Chlorocebus sabaeus HSD17B12 (Hydroxysteroid 17-beta dehydrogenase 12) [A0A0D9QZQ5]

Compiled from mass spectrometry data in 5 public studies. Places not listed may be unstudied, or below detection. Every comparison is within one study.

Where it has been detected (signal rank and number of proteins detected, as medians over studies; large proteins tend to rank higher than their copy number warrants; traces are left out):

  COS-7 cells	no. 1400 of 7900 (1 study)
  Vero E6 cells (Chlorocebus sabaeus with Severe acute respiratory syndrome coronavirus 2)	no. 1400 of 4300 (4 studies, 990 to 3700)
  Vero E6 cells	no. 2800 of 5100 (2 studies, 1900 to 3700)